# Sus scrofa ANP32A, Acidic leucine-rich nuclear phosphoprotein 32 family member A

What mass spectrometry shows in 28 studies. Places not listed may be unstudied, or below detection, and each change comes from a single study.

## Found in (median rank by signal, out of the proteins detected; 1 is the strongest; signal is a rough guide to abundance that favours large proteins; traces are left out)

peripheral blood mononuclear cells: no. 82 of 2800 (1 study)
pancreatic ductal organoids: no. 290 of 8300 (1 study)
liver: no. 330 of 5600 (1 study)
airway leukocytes: no. 280 of 2400 (1 study)
fermented sausage (Sus scrofa with Lactococcus lactis): no. 270 of 1900 (1 study)
ileum: no. 380 of 3300 (1 study)
lung: no. 340 of 2400 (1 study)
lung: no. 410 of 2800 (2 studies, 380 to 440)
pancreas: no. 650 of 6500 (2 studies, 580 to 720)
skeletal muscle: no. 230 of 780 (1 study)
endometrium: no. 600 of 5100 (1 study)
proximal colon: no. 560 of 3500 (1 study)
small intestine submucosa: no. 370 of 1300 (1 study)
articular cartilage: no. 240 of 520 (1 study)
stomach pylorus: no. 580 of 3000 (1 study)
lung upper lobe: no. 580 of 2900 (1 study)
duodenum: no. 660 of 3500 (1 study)
lung lower lobe: no. 650 of 3200 (1 study)
IPEC-J2 cells (Sus scrofa with Salmonella enterica): no. 550 of 2100 (1 study)
heart: no. 660 of 2400 (1 study)
IPEC-J2 cells: no. 650 of 2000 (1 study)
breast: no. 680 of 2200 (1 study)
kidney: no. 840 of 3300 (1 study)
granulosa cells: no. 910 of 3700 (2 studies, 510 to 1300)
cecum: no. 910 of 3500 (1 study)
cerebral cortex: no. 1100 of 4600 (1 study)
distal colon: no. 1000 of 3200 (1 study)
jejunum: no. 1200 of 3500 (1 study)
skeletal muscle: no. 1200 of 3000 (1 study)
glomerulus: no. 840 of 1400 (1 study)
caudate nucleus: no. 1900 of 5100 (1 study)
vocal fold: no. 1100 of 1600 (1 study)
oocytes: no. 1200 of 1700 (1 study)
anterior pituitary cells: no. 2700 of 6400 (1 study)

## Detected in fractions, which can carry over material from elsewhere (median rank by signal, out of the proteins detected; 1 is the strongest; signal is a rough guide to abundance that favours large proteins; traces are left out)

small intestine, extracellular matrix: no. 55 of 700 (1 study)
small intestine, decellularized extracellular matrix: no. 64 of 320 (1 study)
stomach, decellularized extracellular matrix: no. 190 of 660 (1 study)
kidney, cytosol: no. 350 of 1600 (1 study)